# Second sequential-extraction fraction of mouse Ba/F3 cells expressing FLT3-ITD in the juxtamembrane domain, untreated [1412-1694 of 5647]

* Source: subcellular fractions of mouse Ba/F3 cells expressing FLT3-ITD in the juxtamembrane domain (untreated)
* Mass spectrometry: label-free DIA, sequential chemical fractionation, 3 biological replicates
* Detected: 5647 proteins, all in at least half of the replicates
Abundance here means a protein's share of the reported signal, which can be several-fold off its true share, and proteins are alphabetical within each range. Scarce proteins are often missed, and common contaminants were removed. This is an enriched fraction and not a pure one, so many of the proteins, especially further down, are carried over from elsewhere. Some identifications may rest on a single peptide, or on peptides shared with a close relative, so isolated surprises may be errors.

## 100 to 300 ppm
Anapc2 (Anaphase-promoting complex subunit 2); Clp1 (Polyribonucleotide 5'-hydroxyl-kinase Clp1); Csnk1a1 (Casein kinase I isoform alpha); Ctsb (Cathepsin B); Dnajb11 (DnaJ homolog subfamily B member 11); Exoc4 (Exocyst complex component 4); Exoc7 (Exocyst complex component 7); Gtf2b (Transcription initiation factor IIB); Gtf3c4 (General transcription factor 3C polypeptide 4); Hip1 (Huntingtin-interacting protein 1); Mbip (MAP3K12-binding inhibitory protein 1); Mpp6; Msh3 (DNA mismatch repair protein Msh3); Ola1 (Obg-like ATPase 1); Qdpr (Dihydropteridine reductase); Rbm6; Safb2 (Scaffold attachment factor B2); Toe1 (Target of EGR1 protein 1); Ubfd1 (Ubiquitin domain-containing protein UBFD1); Wdr55 (WD repeat-containing protein 55); Xrcc6 (X-ray repair cross-complementing protein 6).

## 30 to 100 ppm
Acaa1a (3-ketoacyl-CoA thiolase A, peroxisomal); Actr1b (Beta-centractin); Adss; Aen (Apoptosis-enhancing nuclease); Afg3l1 (Mitochondrial inner membrane m-AAA protease component AFG3L1); Agfg1 (Arf-GAP domain and FG repeat-containing protein 1); Aim2 (Interferon-inducible protein AIM2); Aip (AH receptor-interacting protein); Ak3 (GTP:AMP phosphotransferase AK3, mitochondrial); Ak4 (Adenylate kinase 4, mitochondrial); Akr1b1 (Aldo-keto reductase family 1 member B1); Aldh18a1 (Delta-1-pyrroline-5-carboxylate synthase); Anapc5 (Anaphase-promoting complex subunit 5); Ankfy1 (Rabankyrin-5); Anxa6 (Annexin A6); Ap1g1 (AP-1 complex subunit gamma-1); Ap1s1 (AP-1 complex subunit sigma-1A); Ap2a1 (AP-2 complex subunit alpha-1); Ap2b1 (AP-2 complex subunit beta); Ap2s1 (AP-2 complex subunit sigma); Arf5 (ADP-ribosylation factor 5); Arhgap10 (Rho GTPase-activating protein 10); Arl8b (ADP-ribosylation factor-like protein 8B); Asph (Aspartyl/asparaginyl beta-hydroxylase); Atxn10 (Ataxin-10); AW551984 (von Willebrand factor A domain-containing protein 5A); Babam2 (BRISC and BRCA1-A complex member 2); Baiap2 (BAR/IMD domain-containing adapter protein 2); Bap1 (Ubiquitin carboxyl-terminal hydrolase BAP1).
Bccip (BRCA2 and CDKN1A-interacting protein); Bod1l (Biorientation of chromosomes in cell division protein 1-like 1); Brk1 (Protein BRICK1); Btaf1; Cab39 (Calcium-binding protein 39); Cab39l (Calcium-binding protein 39-like); Capns1 (Calpain small subunit 1); Casp3 (Caspase-3); Cast (Calpastatin); Ces2g; Chmp1a (Charged multivesicular body protein 1a); Cluh (Clustered mitochondria protein homolog); Cmtr1 (Cap-specific mRNA (nucleoside-2'-O-)-methyltransferase 1); Cnot10 (CCR4-NOT transcription complex subunit 10); Commd4 (COMM domain-containing protein 4); Commd5 (COMM domain-containing protein 5); Commd8 (COMM domain-containing protein 8); Ctsa (Lysosomal protective protein); Ctsc (Dipeptidyl peptidase 1); Ctsz (Cathepsin Z); Dbi (Acyl-CoA-binding protein); Dcaf7 (DDB1- and CUL4-associated factor 7); Dctn3 (Dynactin subunit 3); Dctn6 (Dynactin subunit 6); Dcun1d1 (DCN1-like protein 1); Diaph3 (Protein diaphanous homolog 3); Dlg1 (Disks large homolog 1); Dlst (Dihydrolipoyllysine-residue succinyltransferase component of 2-oxoglutarate dehydrogenase complex, mitochondrial); Dock5 (Dedicator of cytokinesis protein 5).
Dok2 (Docking protein 2); Dok3 (Docking protein 3); Dpysl2 (Dihydropyrimidinase-related protein 2); Dync1i2 (Cytoplasmic dynein 1 intermediate chain 2); Dynlrb1 (Dynein light chain roadblock-type 1); Echs1 (Enoyl-CoA hydratase, mitochondrial); Egln1 (Egl nine homolog 1); Ehd2 (EH domain-containing protein 2); Eif2d (Eukaryotic translation initiation factor 2D); Eloc (Elongin-C); Engase (Cytosolic endo-beta-N-acetylglucosaminidase); Ep300 (Histone acetyltransferase p300); Ep400 (E1A-binding protein p400); Ercc2 (General transcription and DNA repair factor IIH helicase subunit XPD); Ercc3 (General transcription and DNA repair factor IIH helicase/translocase subunit XPB); Eri1 (3'-5' exoribonuclease 1); Esd (S-formylglutathione hydrolase); Evi2b (Protein EVI2B); Exosc10 (Exosome complex component 10); Exosc2 (Exosome complex component RRP4); Exosc4 (Exosome complex component RRP41); Exosc9 (Exosome complex component RRP45); Fam98a (Protein FAM98A); Fis1 (Mitochondrial fission 1 protein); Foxk1 (Forkhead box protein K1); Fth1 (Ferritin heavy chain); Gak (Cyclin-G-associated kinase); Gfod1 (Glucose-fructose oxidoreductase domain-containing protein 1); Gorasp2 (Golgi reassembly-stacking protein 2).
Gpbp1 (Vasculin); Gse1 (Genetic suppressor element 1); Gsr (Glutathione reductase, mitochondrial); Gtf2h4 (General transcription factor IIH subunit 4); Gtf2h5 (General transcription factor IIH subunit 5); Gusb (Beta-glucuronidase); Hadhb (Trifunctional enzyme subunit beta, mitochondrial); Hars; Heatr3 (HEAT repeat-containing protein 3); Hpcal1 (Hippocalcin-like protein 1); Hypk (Huntingtin-interacting protein K); Iars; Idh2 (Isocitrate dehydrogenase [NADP], mitochondrial); Idh3b; Ikzf2 (Zinc finger protein Helios); Incenp (Inner centromere protein); Ing3 (Inhibitor of growth protein 3); Ints11 (Integrator complex subunit 11); Ints14 (Integrator complex subunit 14); Ints6 (Integrator complex subunit 6); Ints9 (Integrator complex subunit 9); Iqgap1 (Ras GTPase-activating-like protein IQGAP1); Irf2 (Interferon regulatory factor 2); Irf2bp1 (Interferon regulatory factor 2-binding protein 1); Irf3 (Interferon regulatory factor 3); Iws1 (Protein IWS1 homolog); Kat7 (Histone acetyltransferase KAT7); Kdm4a (Lysine-specific demethylase 4A); Kdm4c (Lysine-specific demethylase 4C).
Kdm6a (Lysine-specific demethylase 6A); Khnyn (Protein KHNYN); Lars; Leo1 (RNA polymerase-associated protein LEO1); Llph (Protein LLP homolog); Lrch3 (DISP complex protein LRCH3); Lrpap1 (Alpha-2-macroglobulin receptor-associated protein); Lrrc40 (Leucine-rich repeat-containing protein 40); Map2k1 (Dual specificity mitogen-activated protein kinase kinase 1); Mapkbp1 (Mitogen-activated protein kinase-binding protein 1); Maz (Myc-associated zinc finger protein); Mbnl1 (Muscleblind-like protein 1); Mcm6 (DNA replication licensing factor MCM6); Med13 (Mediator of RNA polymerase II transcription subunit 13); Med17 (Mediator of RNA polymerase II transcription subunit 17); Med21 (Mediator of RNA polymerase II transcription subunit 21); Med25 (Mediator of RNA polymerase II transcription subunit 25); Med27 (Mediator of RNA polymerase II transcription subunit 27); Med28 (Mediator of RNA polymerase II transcription subunit 28); Med30 (Mediator of RNA polymerase II transcription subunit 30); Med8 (Mediator of RNA polymerase II transcription subunit 8); Mef2d (Myocyte-specific enhancer factor 2D); Mtap (S-methyl-5'-thioadenosine phosphorylase); Mvb12a (Multivesicular body subunit 12A); Myb (Transcriptional activator Myb); Myo1b (Unconventional myosin-Ib); Naa10 (N-alpha-acetyltransferase 10); Naa25 (N-alpha-acetyltransferase 25, NatB auxiliary subunit); Nasp (Nuclear autoantigenic sperm protein).
Ncf1 (Neutrophil cytosol factor 1); Ncf2 (Neutrophil cytosol factor 2); Ncor2 (Nuclear receptor corepressor 2); Ndrg1 (Protein NDRG1); Nedd8 (Ubiquitin-like protein NEDD8); Nek7 (Serine/threonine-protein kinase Nek7); Nelfb (Negative elongation factor B); Nfatc2 (Nuclear factor of activated T-cells, cytoplasmic 2); Nme1 (Nucleoside diphosphate kinase A); Nup153 (Nuclear pore complex protein Nup153); Nup35 (Nucleoporin NUP35); Nup93 (Nuclear pore complex protein Nup93); Nutf2 (Nuclear transport factor 2); Orc3 (Origin recognition complex subunit 3); Orc4 (Origin recognition complex subunit 4); Pak2 (Serine/threonine-protein kinase PAK 2); Parn (Poly(A)-specific ribonuclease PARN); Paxbp1 (PAX3- and PAX7-binding protein 1); Pbrm1 (Protein polybromo-1); Pdcd6ip (Programmed cell death 6-interacting protein); Pdha1 (Pyruvate dehydrogenase E1 component subunit alpha, somatic form, mitochondrial); Pdia5 (Protein disulfide-isomerase A5); Pdlim2 (PDZ and LIM domain protein 2); Pdlim5 (PDZ and LIM domain protein 5); Pelo (Protein pelota homolog); Pfdn2 (Prefoldin subunit 2); Pfdn6 (Prefoldin subunit 6); Pgls (6-phosphogluconolactonase); Plcb3 (1-phosphatidylinositol 4,5-bisphosphate phosphodiesterase beta-3).
Pld4 (5'-3' exonuclease PLD4); Pnn (Pinin); Pold2 (DNA polymerase delta subunit 2); Pole (DNA polymerase epsilon catalytic subunit A); Polr1d (DNA-directed RNA polymerases I and III subunit RPAC2); Polr2b (DNA-directed RNA polymerase II subunit RPB2); Ppp2ca (Serine/threonine-protein phosphatase 2A catalytic subunit alpha isoform); Ppp3r1 (Calcineurin subunit B type 1); Prcd (Photoreceptor disk component PRCD); Prpf18 (Pre-mRNA-splicing factor 18); Prpf4b; Psmb3 (Proteasome subunit beta type-3); Psmb7 (Proteasome subunit beta type-7); Psmc4 (26S proteasome regulatory subunit 6B); Psmc6 (26S proteasome regulatory subunit 10B); Psmd13 (26S proteasome non-ATPase regulatory subunit 13); Psmd6 (26S proteasome non-ATPase regulatory subunit 6); Psme3 (Proteasome activator complex subunit 3); Pstpip1 (Proline-serine-threonine phosphatase-interacting protein 1); Ptk2b (Protein-tyrosine kinase 2-beta); Ptpa (Serine/threonine-protein phosphatase 2A activator); Ptpn18 (Tyrosine-protein phosphatase non-receptor type 18); Pum3 (Pumilio homolog 3); Pura (Transcriptional activator protein Pur-alpha); Pwp1 (Periodic tryptophan protein 1 homolog); Qars; Rab10 (Ras-related protein Rab-10); Rab11b (Ras-related protein Rab-11B); Rab18 (Ras-related protein Rab-18).
Rab2a (Ras-related protein Rab-2A); Rab44 (Ras-related protein Rab-44); Rac1 (Ras-related C3 botulinum toxin substrate 1); Ralgapb (Ral GTPase-activating protein subunit beta); Rbbp6 (E3 ubiquitin-protein ligase RBBP6); Rbm22 (Pre-mRNA-splicing factor RBM22); Rfx5 (DNA-binding protein Rfx5); Rhog (Rho-related GTP-binding protein RhoG); Rock2 (Rho-associated protein kinase 2); Rpp30 (Ribonuclease P protein subunit p30); Rrp12 (RRP12-like protein); Rtfdc1; Rxrb (Retinoic acid receptor RXR-beta); S100a6 (Protein S100-A6); Sars; Sdf2l1 (Stromal cell-derived factor 2-like protein 1); Sec13 (Protein SEC13 homolog); Senp3 (Sentrin-specific protease 3); Sh3gl1 (Endophilin-A2); Sh3kbp1 (SH3 domain-containing kinase-binding protein 1); Slain2 (SLAIN motif-containing protein 2); Son (Protein SON); Sp1 (Transcription factor Sp1); Spi1 (Transcription factor PU.1); Srsf4 (Serine/arginine-rich splicing factor 4); Stag1 (Cohesin subunit SA-1); Suclg2 (Succinate--CoA ligase [GDP-forming] subunit beta, mitochondrial); Tacc3 (Transforming acidic coiled-coil-containing protein 3); Taf4.
Tbl3 (Transducin beta-like protein 3); Tdp1 (Tyrosyl-DNA phosphodiesterase 1); Tfrc (Transferrin receptor protein 1); Thoc5 (THO complex subunit 5 homolog); Tmed5 (Transmembrane emp24 domain-containing protein 5); Tmem205 (Transmembrane protein 205); Tmem263 (Transmembrane protein 263); Tomm34 (Mitochondrial import receptor subunit TOM34); Topbp1 (DNA topoisomerase 2-binding protein 1); Tpp2 (Tripeptidyl-peptidase 2); Trappc8; Trim25 (E3 ubiquitin/ISG15 ligase TRIM25); Tsg101 (Tumor susceptibility gene 101 protein); Tubgcp2 (Gamma-tubulin complex component 2); Txlna (Alpha-taxilin); Txndc5 (Thioredoxin domain-containing protein 5); Ubqln4 (Ubiquilin-4); Usp10 (Ubiquitin carboxyl-terminal hydrolase 10); Vezf1; Vps11 (Vacuolar protein sorting-associated protein 11 homolog); Vrk3 (Serine/threonine-protein kinase VRK3); Washc4 (WASH complex subunit 4); Wtap (Pre-mRNA-splicing regulator WTAP); Yeats2 (YEATS domain-containing protein 2); Zbtb7a (Zinc finger and BTB domain-containing protein 7A); Zc3h13 (Zinc finger CCCH domain-containing protein 13); Zfp91 (E3 ubiquitin-protein ligase ZFP91); Zhx1 (Zinc fingers and homeoboxes protein 1); Znf593 (Zinc finger protein 593).
Zranb2 (Zinc finger Ran-binding domain-containing protein 2).